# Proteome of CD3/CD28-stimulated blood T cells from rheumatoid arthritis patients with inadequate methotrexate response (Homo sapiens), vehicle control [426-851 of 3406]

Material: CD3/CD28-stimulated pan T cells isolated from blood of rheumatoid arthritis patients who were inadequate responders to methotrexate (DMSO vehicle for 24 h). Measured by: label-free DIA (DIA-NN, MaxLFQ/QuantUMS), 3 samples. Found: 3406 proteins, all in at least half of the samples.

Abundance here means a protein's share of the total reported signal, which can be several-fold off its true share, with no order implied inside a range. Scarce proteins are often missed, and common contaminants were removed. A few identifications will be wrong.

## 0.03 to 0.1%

| Gene | Protein id | Protein |
| --- | --- | --- |
| ATP5F1C | P36542 | ATP synthase F(1) complex subunit gamma, mitochondrial |
| ATP5MF | P56134 | ATP synthase F(0) complex subunit f, mitochondrial |
| ATP5PO | P48047 | ATP synthase peripheral stalk subunit OSCP, mitochondrial |
| CAPZA2 | P47755 | F-actin-capping protein subunit alpha-2 |
| CD47 | Q08722 | Leukocyte surface antigen CD47 |
| CDK11B | P21127 | Cyclin-dependent kinase 11B |
| DDX17 | Q92841 | Probable ATP-dependent RNA helicase DDX17 |
| EIF2S1 | P05198 | Eukaryotic translation initiation factor 2 subunit 1 |
| EIF2S3 | P41091 | Eukaryotic translation initiation factor 2 subunit 3 |
| EIF3C | Q99613 | Eukaryotic translation initiation factor 3 subunit C |
| EIF3G | O75821 | Eukaryotic translation initiation factor 3 subunit G |
| EIF4H | Q15056 | Eukaryotic translation initiation factor 4H |
| GBP2 | P32456 | Guanylate-binding protein 2 |
| GZMB | P10144 | Granzyme B |
| H1-0 | P07305 | Histone H1.0 |
| HCLS1 | P14317 | Hematopoietic lineage cell-specific protein |
| HSPA4 | P34932 | Heat shock 70 kDa protein 4 |
| ILF2 | Q12905 | Interleukin enhancer-binding factor 2 |
| IMMT | Q16891 | MICOS complex subunit MIC60 |
| MATR3 | P43243 | Matrin-3 |
| MECP2 | P51608 | Methyl-CpG-binding protein 2 |
| NUDC | Q9Y266 | Nuclear migration protein nudC |
| PAICS | P22234 | Bifunctional phosphoribosylaminoimidazole carboxylase/phosphoribosylaminoimidazole succinocarboxamide synthetase |
| PGD | P52209 | 6-phosphogluconate dehydrogenase, decarboxylating |
| PPIF | P30405 | Peptidyl-prolyl cis-trans isomerase F, mitochondrial |
| PSMA3 | P25788 | Proteasome subunit alpha type-3 |
| RPL37A | P61513 | Large ribosomal subunit protein eL43 |
| RPN1 | P04843 | Dolichyl-diphosphooligosaccharide--protein glycosyltransferase subunit 1 |
| SEPTIN2 | Q15019 | Septin-2 |
| SSBP1 | Q04837 | Single-stranded DNA-binding protein, mitochondrial |
| UBE2L3 | P68036 | Ubiquitin-conjugating enzyme E2 L3 |

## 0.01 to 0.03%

| Gene | Protein id | Description |
| --- | --- | --- |
| AARS1 | P49588 | Alanine--tRNA ligase, cytoplasmic |
| ABCE1 | P61221 | ATP-binding cassette sub-family E member 1 |
| ACAA2 | P42765 | 3-ketoacyl-CoA thiolase, mitochondrial |
| ACADVL | P49748 | Very long-chain specific acyl-CoA dehydrogenase, mitochondrial |
| ACTR1A | P61163 | Alpha-centractin |
| ADD3 | Q9UEY8 | Gamma-adducin |
| ADH5 | P11766 | Alcohol dehydrogenase class-3 |
| AGFG1 | P52594 | Arf-GAP domain and FG repeat-containing protein 1 |
| AKR1B1 | P15121 | Aldo-keto reductase family 1 member B1 |
| ALDH16A1 | Q8IZ83 | Aldehyde dehydrogenase family 16 member A1 |
| ALOX12 | P18054 | Polyunsaturated fatty acid lipoxygenase ALOX12 |
| ALOX5AP | P20292 | Arachidonate 5-lipoxygenase-activating protein |
| ANP32A | P39687 | Acidic leucine-rich nuclear phosphoprotein 32 family member A |
| ANXA4 | P09525 | Annexin A4 |
| ANXA5 | P08758 | Annexin A5 |
| AP1B1 | Q10567 | AP-1 complex subunit beta-1 |
| AP2M1 | Q96CW1 | AP-2 complex subunit mu |
| API5 | Q9BZZ5 | Apoptosis inhibitor 5 |
| APOOL | Q6UXV4 | MICOS complex subunit MIC27 |
| ARCN1 | P48444 | Coatomer subunit delta |
| ARF4 | P18085 | ADP-ribosylation factor 4 |
| ARF5 | P84085 | ADP-ribosylation factor 5 |
| ARF6 | P62330 | ADP-ribosylation factor 6 |
| ARHGAP45 | Q92619 | Rho GTPase-activating protein 45 |
| ARHGEF1 | Q92888 | Rho guanine nucleotide exchange factor 1 |
| ATAD3A | Q9NVI7 | ATPase family AAA domain-containing protein 3A |
| ATIC | P31939 | Bifunctional purine biosynthesis protein ATIC |
| ATL3 | Q6DD88 | Atlastin-3 |
| ATP5F1E/ATP5F1EP2 | P56381 | ATP synthase F(1) complex subunit epsilon, mitochondrial |
| BOP1 | Q14137 | Ribosome biogenesis protein BOP1 |
| BRIX1 | Q8TDN6 | Ribosome biogenesis protein BRX1 homolog |
| BUB3 | O43684 | Mitotic checkpoint protein BUB3 |
| BUD23 | O43709 | 18S rRNA (guanine-N(7))-methyltransferase |
| BZW1 | Q7L1Q6 | eIF5-mimic protein 2 |
| C19orf53 | Q9UNZ5 | Leydig cell tumor 10 kDa protein homolog |
| C4A | P0C0L4 | Complement C4-A |
| CACYBP | Q9HB71 | Calcyclin-binding protein |
| CAND1 | Q86VP6 | Cullin-associated NEDD8-dissociated protein 1 |
| CAPN1 | P07384 | Calpain-1 catalytic subunit |
| CAPN2 | P17655 | Calpain-2 catalytic subunit |
| CAPRIN1 | Q14444 | Caprin-1 |
| CBR1 | P16152 | Carbonyl reductase [NADPH] 1 |
| CCDC124 | Q96CT7 | Coiled-coil domain-containing protein 124 |
| CCDC86 | Q9H6F5 | Coiled-coil domain-containing protein 86 |
| CCT5 | P48643 | T-complex protein 1 subunit epsilon |
| CD3E | P07766 | T-cell surface glycoprotein CD3 epsilon chain |
| CD48 | P09326 | CD48 antigen |
| CD53 | P19397 | Leukocyte surface antigen CD53 |
| CD63 | P08962 | CD63 antigen |
| CDC37 | Q16543 | Hsp90 co-chaperone Cdc37 |
| CDKN2AIP | Q9NXV6 | CDKN2A-interacting protein |
| CDV3 | Q9UKY7 | Protein CDV3 homolog |
| CFI | P05156 | Complement factor I |
| CHCHD3 | Q9NX63 | MICOS complex subunit MIC19 |
| CHMP1A | Q9HD42 | Charged multivesicular body protein 1a |
| CHMP2A | O43633 | Charged multivesicular body protein 2a |
| CHMP4B | Q9H444 | Charged multivesicular body protein 4b |
| CHORDC1 | Q9UHD1 | Cysteine and histidine-rich domain-containing protein 1 |
| CIRBP | Q14011 | Cold-inducible RNA-binding protein |
| CLUH | O75153 | Clustered mitochondria protein homolog |
| CNDP2 | Q96KP4 | Cytosolic non-specific dipeptidase |
| CNN2 | Q99439 | Calponin-2 |
| COPA | P53621 | Coatomer subunit alpha |
| COPB1 | P53618 | Coatomer subunit beta |
| CORO7 | P57737 | Coronin-7 |
| COX4I1 | P13073 | Cytochrome c oxidase subunit 4 isoform 1, mitochondrial |
| COX6C | P09669 | Cytochrome c oxidase subunit 6C |
| CPSF6 | Q16630 | Cleavage and polyadenylation specificity factor subunit 6 |
| CSE1L | P55060 | Exportin-2 |
| CSK | P41240 | Tyrosine-protein kinase CSK |
| CTPS1 | P17812 | CTP synthase 1 |
| CUL3 | Q13618 | Cullin-3 |
| CYCS | P99999 | Cytochrome c |
| CYRIB | Q9NUQ9 | CYFIP-related Rac1 interactor B |
| DAZAP1 | Q96EP5 | DAZ-associated protein 1 |
| DBNL | Q9UJU6 | Drebrin-like protein |
| DCTN1 | Q14203 | Dynactin subunit 1 |
| DDOST | P39656 | Dolichyl-diphosphooligosaccharide--protein glycosyltransferase 48 kDa subunit |
| DDX24 | Q9GZR7 | ATP-dependent RNA helicase DDX24 |
| DDX27 | Q96GQ7 | Probable ATP-dependent RNA helicase DDX27 |
| DDX6 | P26196 | Probable ATP-dependent RNA helicase DDX6 |
| DECR1 | Q16698 | 2,4-dienoyl-CoA reductase [(3E)-enoyl-CoA-producing], mitochondrial |
| DGKA | P23743 | Diacylglycerol kinase alpha |
| DHCR7 | Q9UBM7 | 7-dehydrocholesterol reductase |
| DHRS7 | Q9Y394 | Dehydrogenase/reductase SDR family member 7 |
| DIAPH1 | O60610 | Protein diaphanous homolog 1 |
| DIS3 | Q9Y2L1 | Exosome complex exonuclease RRP44 |
| DKC1 | O60832 | H/ACA ribonucleoprotein complex subunit DKC1 |
| DLD | P09622 | Dihydrolipoyl dehydrogenase, mitochondrial |
| DLST | P36957 | Dihydrolipoyllysine-residue succinyltransferase component of 2-oxoglutarate dehydrogenase complex, mitochondrial |
| DNAJA1 | P31689 | DnaJ homolog subfamily A member 1 |
| DNAJA2 | O60884 | DnaJ homolog subfamily A member 2 |
| DNAJB1 | P25685 | DnaJ homolog subfamily B member 1 |
| DNAJC3 | Q13217 | DnaJ homolog subfamily C member 3 |
| DNAJC8 | O75937 | DnaJ homolog subfamily C member 8 |
| DNAJC9 | Q8WXX5 | DnaJ homolog subfamily C member 9 |
| DNMT1 | P26358 | DNA (cytosine-5)-methyltransferase 1 |
| DPM1 | O60762 | Dolichol-phosphate mannosyltransferase subunit 1 |
| DRAP1 | Q14919 | Dr1-associated corepressor |
| DSP | P15924 | Desmoplakin |
| DSTN | P60981 | Destrin |
| DYNC1H1 | Q14204 | Cytoplasmic dynein 1 heavy chain 1 |
| ECH1 | Q13011 | Delta(3,5)-Delta(2,4)-dienoyl-CoA isomerase, mitochondrial |
| EDC3 | Q96F86 | Enhancer of mRNA-decapping protein 3 |
| EDF1 | O60869 | Endothelial differentiation-related factor 1 |
| EEF1D | P29692 | Elongation factor 1-delta |
| EFHD2 | Q96C19 | EF-hand domain-containing protein D2 |
| EIF2S2 | P20042 | Eukaryotic translation initiation factor 2 subunit 2 |
| EIF3B | P55884 | Eukaryotic translation initiation factor 3 subunit B |
| EIF3D | O15371 | Eukaryotic translation initiation factor 3 subunit D |
| EIF3I | Q13347 | Eukaryotic translation initiation factor 3 subunit I |
| EIF3L | Q9Y262 | Eukaryotic translation initiation factor 3 subunit L |
| EIF4A2 | Q14240 | Eukaryotic initiation factor 4A-II |
| EIF4B | P23588 | Eukaryotic translation initiation factor 4B |
| EIF4E | P06730 | Eukaryotic translation initiation factor 4E |
| EIF4G1 | Q04637 | Eukaryotic translation initiation factor 4 gamma 1 |
| EIF5A | P63241 | Eukaryotic translation initiation factor 5A-1 |
| ELAVL1 | Q15717 | ELAV-like protein 1 |
| EMC2 | Q15006 | ER membrane protein complex subunit 2 |
| EMG1 | Q92979 | Ribosomal RNA small subunit methyltransferase NEP1 |
| ENDOD1 | O94919 | Endonuclease domain-containing 1 protein |
| EPPK1 | P58107 | Epiplakin |
| EPRS1 | P07814 | Bifunctional glutamate/proline--tRNA ligase |
| ERO1A | Q96HE7 | ERO1-like protein alpha |
| ESYT1 | Q9BSJ8 | Extended synaptotagmin-1 |
| ETF1 | P62495 | Eukaryotic peptide chain release factor subunit 1 |
| EVL | Q9UI08 | Ena/VASP-like protein |
| FASN | P49327 | Fatty acid synthase |
| FAU | P62861 | Ubiquitin-like FUBI-ribosomal protein eS30 fusion protein |
| FBLN1 | P23142 | Fibulin-1 |
| FDPS | P14324 | Farnesyl pyrophosphate synthase |
| FEN1 | P39748 | Flap endonuclease 1 |
| FHL1 | Q13642 | Four and a half LIM domains protein 1 |
| FKBP3 | Q00688 | Peptidyl-prolyl cis-trans isomerase FKBP3 |
| FKBP4 | Q02790 | Peptidyl-prolyl cis-trans isomerase FKBP4 |
| FLII | Q13045 | Protein flightless-1 homolog |
| FMNL1 | O95466 | Formin-like protein 1 |
| FNBP1 | Q96RU3 | Formin-binding protein 1 |
| G3BP1 | Q13283 | Ras GTPase-activating protein-binding protein 1 |
| G3BP2 | Q9UN86 | Ras GTPase-activating protein-binding protein 2 |
| G6PD | P11413 | Glucose-6-phosphate 1-dehydrogenase |
| GAK | O14976 | Cyclin-G-associated kinase |
| GANAB | Q14697 | Neutral alpha-glucosidase AB |
| GAR1 | Q9NY12 | H/ACA ribonucleoprotein complex subunit 1 |
| GCN1 | Q92616 | Stalled ribosome sensor GCN1 |
| GDI1 | P31150 | Rab GDP dissociation inhibitor alpha |
| GIMAP1 | Q8WWP7 | GTPase IMAP family member 1 |
| GIMAP4 | Q9NUV9 | GTPase IMAP family member 4 |
| GIT1 | Q9Y2X7 | ARF GTPase-activating protein GIT1 |
| GLOD4 | Q9HC38 | Glyoxalase domain-containing protein 4 |
| GNAI3 | P08754 | Guanine nucleotide-binding protein G(i) subunit alpha-3 |
| GNB2 | P62879 | Guanine nucleotide-binding protein G(I)/G(S)/G(T) subunit beta-2 |
| GOLGA3 | Q08378 | Golgin subfamily A member 3 |
| GP1BA | P07359 | Platelet glycoprotein Ib alpha chain |
| GPD2 | P43304 | Glycerol-3-phosphate dehydrogenase, mitochondrial |
| GSDMA | Q96QA5 | Gasdermin-A |
| GSPT1 | P15170 | Eukaryotic peptide chain release factor GTP-binding subunit ERF3A |
| GSR | P00390 | Glutathione reductase, mitochondrial |
| H2BC12L | P57053 | Histone H2B type F-S |
| HADH | Q16836 | Hydroxyacyl-coenzyme A dehydrogenase, mitochondrial |
| HADHB | P55084 | Trifunctional enzyme subunit beta, mitochondrial |
| HARS2 | P49590 | Histidine--tRNA ligase, mitochondrial |
| HDAC1 | Q13547 | Histone deacetylase 1 |
| HDGF | P51858 | Hepatoma-derived growth factor |
| HLA-DPB1 | P04440 | HLA class II histocompatibility antigen, DP beta 1 chain |
| HMGCS1 | Q01581 | Hydroxymethylglutaryl-CoA synthase, cytoplasmic |
| HNRNPA0 | Q13151 | Heterogeneous nuclear ribonucleoprotein A0 |
| HNRNPH3 | P31942 | Heterogeneous nuclear ribonucleoprotein H3 |
| HSD17B10 | Q99714 | 3-hydroxyacyl-CoA dehydrogenase type-2 |
| HSD17B12 | Q53GQ0 | Very-long-chain 3-oxoacyl-CoA reductase |
| HSPE1 | P61604 | 10 kDa heat shock protein, mitochondrial |
| HTATSF1 | O43719 | 17S U2 SnRNP complex component HTATSF1 |
| HYOU1 | Q9Y4L1 | Hypoxia up-regulated protein 1 |
| IFI16 | Q16666 | Gamma-interferon-inducible protein 16 |
| IL16 | Q14005 | Pro-interleukin-16 |
| ILK | Q13418 | Scaffold protein ILK |
| INTS3 | Q68E01 | Integrator complex subunit 3 |
| IQGAP2 | Q13576 | Ras GTPase-activating-like protein IQGAP2 |
| IRF4 | Q15306 | Interferon regulatory factor 4 |
| ITGAM | P11215 | Integrin alpha-M |
| ITGB1 | P05556 | Integrin beta-1 |
| JUP | P14923 | Junction plakoglobin |
| KARS1 | Q15046 | Lysine--tRNA ligase |
| KCNAB2 | Q13303 | Voltage-gated potassium channel subunit beta-2 |
| KPNB1 | Q14974 | Importin subunit beta-1 |
| KRT87P | A6NCN2 | Putative keratin-87 protein |
| LAP3 | P28838 | Cytosol aminopeptidase |
| LARS1 | Q9P2J5 | Leucine--tRNA ligase, cytoplasmic |
| LBR | Q14739 | Delta(14)-sterol reductase LBR |
| LCK | P06239 | Tyrosine-protein kinase Lck |
| LIMD2 | Q9BT23 | LIM domain-containing protein 2 |
| LMAN2 | Q12907 | Vesicular integral-membrane protein VIP36 |
| LMNB2 | Q03252 | Lamin-B2 |
| LONP1 | P36776 | Lon protease homolog, mitochondrial |
| LRPPRC | P42704 | Leucine-rich PPR motif-containing protein, mitochondrial |
| LSM4 | Q9Y4Z0 | U6 snRNA-associated Sm-like protein LSm4 |
| LSP1 | P33241 | Lymphocyte-specific protein 1 |
| LTA4H | P09960 | Leukotriene A-4 hydrolase |
| LTBP1 | Q14766 | Latent-transforming growth factor beta-binding protein 1 |
| MCM2 | P49736 | DNA replication licensing factor MCM2 |
| MCM3 | P25205 | DNA replication licensing factor MCM3 |
| MCM5 | P33992 | DNA replication licensing factor MCM5 |
| MMP9 | P14780 | Matrix metalloproteinase-9 |
| MRPS28 | Q9Y2Q9 | Small ribosomal subunit protein bS1m |
| MRTO4 | Q9UKD2 | mRNA turnover protein 4 homolog |
| MTHFD1 | P11586 | C-1-tetrahydrofolate synthase, cytoplasmic |
| MVP | Q14764 | Major vault protein |
| MYL6 | P60660 | Myosin light polypeptide 6 |
| MYO1G | B0I1T2 | Unconventional myosin-Ig |
| NAA15 | Q9BXJ9 | N-alpha-acetyltransferase 15, NatA auxiliary subunit |
| NANS | Q9NR45 | N-acetylneuraminate-9-phosphate synthase |
| NARS1 | O43776 | Asparagine--tRNA ligase, cytoplasmic |
| NCKAP1L | P55160 | Nck-associated protein 1-like |
| NDUFB10 | O96000 | NADH dehydrogenase [ubiquinone] 1 beta subcomplex subunit 10 |
| NFKB1 | P19838 | Nuclear factor NF-kappa-B p105 subunit |
| NFKB2 | Q00653 | Nuclear factor NF-kappa-B p100 subunit |
| NMT1 | P30419 | Glycylpeptide N-tetradecanoyltransferase 1 |
| NNT | Q13423 | NAD(P) transhydrogenase, mitochondrial |
| NOLC1 | Q14978 | Nucleolar and coiled-body phosphoprotein 1 |
| NUMA1 | Q14980 | Nuclear mitotic apparatus protein 1 |
| NUP214 | P35658 | Nuclear pore complex protein Nup214 |
| OGDH | Q02218 | 2-oxoglutarate dehydrogenase complex component E1 |
| OLA1 | Q9NTK5 | Obg-like ATPase 1 |
| P4HB | P07237 | Protein disulfide-isomerase |
| PARK7 | Q99497 | Parkinson disease protein 7 |
| PCBP2 | Q15366 | Poly(rC)-binding protein 2 |
| PCNA | P12004 | Proliferating cell nuclear antigen |
| PDAP1 | Q13442 | 28 kDa heat- and acid-stable phosphoprotein |
| PDCD11 | Q14690 | Protein RRP5 homolog |
| PDIA4 | P13667 | Protein disulfide-isomerase A4 |
| PECAM1 | P16284 | Platelet endothelial cell adhesion molecule |
| PFKL | P17858 | ATP-dependent 6-phosphofructokinase, liver type |
| PHB1 | P35232 | Prohibitin 1 |
| PIP4K2A | P48426 | Phosphatidylinositol 5-phosphate 4-kinase type-2 alpha |
| PITPNB | P48739 | Phosphatidylinositol transfer protein beta isoform |
| PKP1 | Q13835 | Plakophilin-1 |
| PLEKHO2 | Q8TD55 | Pleckstrin homology domain-containing family O member 2 |
| POSTN | Q15063 | Periostin |
| PPBP | P02775 | Platelet basic protein |
| PPP6C | O00743 | Serine/threonine-protein phosphatase 6 catalytic subunit |
| PRKAR1A | P10644 | cAMP-dependent protein kinase type I-alpha regulatory subunit |
| PRKCB | P05771 | Protein kinase C beta type |
| PRKDC | P78527 | DNA-dependent protein kinase catalytic subunit |
| PRPF19 | Q9UMS4 | Pre-mRNA-processing factor 19 |
| PRPF31 | Q8WWY3 | U4/U6 small nuclear ribonucleoprotein Prp31 |
| PRPF8 | Q6P2Q9 | Pre-mRNA-processing-splicing factor 8 |
| PRPS1 | P60891 | Ribose-phosphate pyrophosphokinase 1 |
| PSIP1 | O75475 | PC4 and SFRS1-interacting protein |
| PSMA2 | P25787 | Proteasome subunit alpha type-2 |
| PSMA4 | P25789 | Proteasome subunit alpha type-4 |
| PSMB4 | P28070 | Proteasome subunit beta type-4 |
| PSMB8 | P28062 | Proteasome subunit beta type-8 |
| PSMC1 | P62191 | 26S proteasome regulatory subunit 4 |
| PSMC2 | P35998 | 26S proteasome regulatory subunit 7 |
| PSMC3 | P17980 | 26S proteasome regulatory subunit 6A |
| PSMC4 | P43686 | 26S proteasome regulatory subunit 6B |
| PSMC6 | P62333 | 26S proteasome regulatory subunit 10B |
| PSMD1 | Q99460 | 26S proteasome non-ATPase regulatory subunit 1 |
| PSMD11 | O00231 | 26S proteasome non-ATPase regulatory subunit 11 |
| PSMD12 | O00232 | 26S proteasome non-ATPase regulatory subunit 12 |
| PSMD2 | Q13200 | 26S proteasome non-ATPase regulatory subunit 2 |
| PSMD3 | O43242 | 26S proteasome non-ATPase regulatory subunit 3 |
| PSMD6 | Q15008 | 26S proteasome non-ATPase regulatory subunit 6 |
| PSME1 | Q06323 | Proteasome activator complex subunit 1 |
| PTGS1 | P23219 | Prostaglandin G/H synthase 1 |
| PTMA | P06454 | Prothymosin alpha |
| PTTG1IP | P53801 | Pituitary tumor-transforming gene 1 protein-interacting protein |
| PURA | Q00577 | Transcriptional activator protein Pur-alpha |
| RAB11B | Q15907 | Ras-related protein Rab-11B |
| RAB1B | Q9H0U4 | Ras-related protein Rab-1B |
| RAB5A | P20339 | Ras-related protein Rab-5A |
| RAB5C | P51148 | Ras-related protein Rab-5C |
| RAB8A | P61006 | Ras-related protein Rab-8A |
| RAB8B | Q92930 | Ras-related protein Rab-8B |
| RAC1 | P63000 | Ras-related C3 botulinum toxin substrate 1 |
| RAD50 | Q92878 | DNA repair protein RAD50 |
| RALY | Q9UKM9 | RNA-binding protein Raly |
| RANBP1 | P43487 | Ran-specific GTPase-activating protein |
| RARS1 | P54136 | Arginine--tRNA ligase, cytoplasmic |
| RASAL3 | Q86YV0 | RAS protein activator like-3 |
| RASSF2 | P50749 | Ras association domain-containing protein 2 |
| RBM25 | P49756 | RNA-binding protein 25 |
| RBM39 | Q14498 | RNA-binding protein 39 |
| RECQL | P46063 | ATP-dependent DNA helicase Q1 |
| REEP5 | Q00765 | Receptor expression-enhancing protein 5 |
| RNASE3 | P12724 | Eosinophil cationic protein |
| RNF213 | Q63HN8 | E3 ubiquitin-protein ligase RNF213 |
| RNPS1 | Q15287 | RNA-binding protein with serine-rich domain 1 |
| RPA1 | P27694 | Replication protein A 70 kDa DNA-binding subunit |
| RPF2 | Q9H7B2 | Ribosome production factor 2 homolog |
| RPL22L1 | Q6P5R6 | Ribosomal protein eL22-like |
| RPLP2 | P05387 | Large ribosomal subunit protein P2 |
| RPN2 | P04844 | Dolichyl-diphosphooligosaccharide--protein glycosyltransferase subunit 2 |
| RPS21 | P63220 | Small ribosomal subunit protein eS21 |
| RRP7A | Q9Y3A4 | Ribosomal RNA-processing protein 7 homolog A |
| RSL1D1 | O76021 | Ribosomal L1 domain-containing protein 1 |
| RSU1 | Q15404 | Ras suppressor protein 1 |
| RTCB | Q9Y3I0 | RNA-splicing ligase RtcB homolog |
| RTN3 | O95197 | Reticulon-3 |
| RUNX1 | Q01196 | Runt-related transcription factor 1 |
| RUVBL1 | Q9Y265 | RuvB-like 1 |
| S100A4 | P26447 | Protein S100-A4 |
| S100A9 | P06702 | Protein S100-A9 |
| SACM1L | Q9NTJ5 | Phosphatidylinositol-3-phosphatase SAC1 |
| SAFB2 | Q14151 | Scaffold attachment factor B2 |
| SAP18 | O00422 | Histone deacetylase complex subunit SAP18 |
| SARNP | P82979 | SAP domain-containing ribonucleoprotein |
| SARS1 | P49591 | Serine--tRNA ligase, cytoplasmic |
| SBDS | Q9Y3A5 | Ribosome maturation protein SBDS |
| SEC61B | P60468 | Protein transport protein Sec61 subunit beta |
| SELENOH | Q8IZQ5 | Selenoprotein H |
| SEPTIN1 | Q8WYJ6 | Septin-1 |
| SERPINF1 | P36955 | Pigment epithelium-derived factor |
| SF1 | Q15637 | Splicing factor 1 |
| SF3A3 | Q12874 | Splicing factor 3A subunit 3 |
| SF3B1 | O75533 | Splicing factor 3B subunit 1 |
| SF3B2 | Q13435 | Splicing factor 3B subunit 2 |
| SF3B3 | Q15393 | Splicing factor 3B subunit 3 |
| SFXN1 | Q9H9B4 | Sideroflexin-1 |
| SH3BGRL3 | Q9H299 | SH3 domain-binding glutamic acid-rich-like protein 3 |
| SHMT2 | P34897 | Serine hydroxymethyltransferase, mitochondrial |
| SLC25A11 | Q02978 | Mitochondrial 2-oxoglutarate/malate carrier protein |
| SLC25A24 | Q6NUK1 | Mitochondrial adenyl nucleotide antiporter SLC25A24 |
| SMARCC2 | Q8TAQ2 | SWI/SNF complex subunit SMARCC2 |
| SMC1A | Q14683 | Structural maintenance of chromosomes protein 1A |
| SNRNP200 | O75643 | U5 small nuclear ribonucleoprotein 200 kDa helicase |
| SNRNP70 | P08621 | U1 small nuclear ribonucleoprotein 70 kDa |
| SNRPA | P09012 | U1 small nuclear ribonucleoprotein A |
| SNRPA1 | P09661 | U2 small nuclear ribonucleoprotein A' |
| SNRPB/SNRPN | P14678 | Small nuclear ribonucleoprotein-associated proteins B and B' |
| SNRPB2 | P08579 | U2 small nuclear ribonucleoprotein B'' |
| SNRPE | P62304 | Small nuclear ribonucleoprotein E |
| SON | P18583 | Protein SON |
| SPCS2 | Q15005 | Signal peptidase complex subunit 2 |
| SPTBN1 | Q01082 | Spectrin beta chain, non-erythrocytic 1 |
| SRP68 | Q9UHB9 | Signal recognition particle subunit SRP68 |
| SRPRB | Q9Y5M8 | Signal recognition particle receptor subunit beta |
| SRSF10 | O75494 | Serine/arginine-rich splicing factor 10 |
| SRSF6 | Q13247 | Serine/arginine-rich splicing factor 6 |
| SSRP1 | Q08945 | FACT complex subunit SSRP1 |
| ST13 | P50502 | Hsc70-interacting protein |
| STAT1 | P42224 | Signal transducer and activator of transcription 1-alpha/beta |
| STAT3 | P40763 | Signal transducer and activator of transcription 3 |
| STX4 | Q12846 | Syntaxin-4 |
| STXBP2 | Q15833 | Syntaxin-binding protein 2 |
| SUCLA2 | Q9P2R7 | Succinate--CoA ligase [ADP-forming] subunit beta, mitochondrial |
| SUCLG1 | P53597 | Succinate--CoA ligase [ADP/GDP-forming] subunit alpha, mitochondrial |
| SUN2 | Q9UH99 | SUN domain-containing protein 2 |
| SUPT16H | Q9Y5B9 | FACT complex subunit SPT16 |
| SURF4 | O15260 | Surfeit locus protein 4 |
| TAF15 | Q92804 | TATA-binding protein-associated factor 2N |
| TAGLN2 | P37802 | Transgelin-2 |
| TAP1 | Q03518 | Antigen peptide transporter 1 |
| TAP2 | Q03519 | Antigen peptide transporter 2 |
| TAPBP | O15533 | Tapasin |
| TBCB | Q99426 | Tubulin-folding cofactor B |
| TBRG4 | Q969Z0 | FAST kinase domain-containing protein 4 |
| TBXAS1 | P24557 | Thromboxane-A synthase |
| TCERG1 | O14776 | Transcription elongation regulator 1 |
| TECR | Q9NZ01 | Very-long-chain enoyl-CoA reductase |
| TES | Q9UGI8 | Testin |
| TFAM | Q00059 | Transcription factor A, mitochondrial |
| TFRC | P02786 | Transferrin receptor protein 1 |
| THRAP3 | Q9Y2W1 | Thyroid hormone receptor-associated protein 3 |
| TMED10 | P49755 | Transmembrane emp24 domain-containing protein 10 |
| TMED2 | Q15363 | Transmembrane emp24 domain-containing protein 2 |
| TMSB4X | P62328 | Thymosin beta-4 |
| TMX1 | Q9H3N1 | Thioredoxin-related transmembrane protein 1 |
| TOP1 | P11387 | DNA topoisomerase 1 |
| TOP2B | Q02880 | DNA topoisomerase 2-beta |
| TPR | P12270 | Nucleoprotein TPR |
| TRA2B | P62995 | Transformer-2 protein homolog beta |
| TRIM28 | Q13263 | Transcription intermediary factor 1-beta |
| TSPO | P30536 | Translocator protein |
| TWF2 | Q6IBS0 | Twinfilin-2 |
| TXN | P10599 | Thioredoxin |
| U2AF1 | Q01081 | Splicing factor U2AF 35 kDa subunit |
| U2AF2 | P26368 | Splicing factor U2AF 65 kDa subunit |
| UBA6 | A0AVT1 | Ubiquitin-like modifier-activating enzyme 6 |
| UBAP2L | Q14157 | Ubiquitin-associated protein 2-like |
| UBE2M | P61081 | NEDD8-conjugating enzyme Ubc12 |
| UBR4 | Q5T4S7 | E3 ubiquitin-protein ligase UBR4 |
| UBTF | P17480 | Nucleolar transcription factor 1 |
| UGGT1 | Q9NYU2 | UDP-glucose:glycoprotein glucosyltransferase 1 |
| UGP2 | Q16851 | UTP--glucose-1-phosphate uridylyltransferase |
| UQCRC2 | P22695 | Cytochrome b-c1 complex subunit 2, mitochondrial |
| UQCRFS1 | P47985 | Cytochrome b-c1 complex subunit Rieske, mitochondrial |
| VARS1 | P26640 | Valine--tRNA ligase |
| VASP | P50552 | Vasodilator-stimulated phosphoprotein |
| WDR12 | Q9GZL7 | Ribosome biogenesis protein WDR12 |
| XPO1 | O14980 | Exportin-1 |
| YARS1 | P54577 | Tyrosine--tRNA ligase, cytoplasmic |
| ZAP70 | P43403 | Tyrosine-protein kinase ZAP-70 |
| ZC3HAV1 | Q7Z2W4 | Zinc finger CCCH-type antiviral protein 1 |
| ZNF207 | O43670 | BUB3-interacting and GLEBS motif-containing protein ZNF207 |